# jigr1 (Jing interacting gene regulatory 1, isoform A), Drosophila melanogaster [Q9VBP5]

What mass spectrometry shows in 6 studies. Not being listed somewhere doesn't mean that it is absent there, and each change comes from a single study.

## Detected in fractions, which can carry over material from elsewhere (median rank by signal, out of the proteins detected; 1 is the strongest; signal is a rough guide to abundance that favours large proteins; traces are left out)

embryo, nuclear matrix	rank 85 of 1300 (1 study)
embryo, nucleus	rank 280 of 3600 (1 study)
Kc167 cells, nucleus	rank 910 of 3600 (1 study)

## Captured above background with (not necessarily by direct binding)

ORC2-GFP pull-down vs Oregon R control pull-down, in anti-GFP pull-downs from embryos of Drosophila melanogaster: quantified only in ORC2-GFP (n=3)
meta-loop anchor L34_A39 DNA vs control DNA pull-down, in DNA pull-downs of in vitro assembled chromatin from Drosophila melanogaster embryo extract incubated with adult head nuclear extract: quantified only in anchor L34_A39 (n=3)
meta-loop anchor L34_A42 DNA vs control DNA pull-down, in DNA pull-downs of in vitro assembled chromatin from Drosophila melanogaster embryo extract incubated with adult head nuclear extract: quantified only in anchor L34_A42 (n=3)
Shu-FLAG pull-down vs luciferase-FLAG pull-down, in anti-FLAG pull-downs from Drosophila melanogaster OSCs expressing Shu-FLAG vs anti-FLAG pull-downs from Drosophila melanogaster OSCs expressing luciferase-FLAG: quantified only in Shu-FLAG (n=3)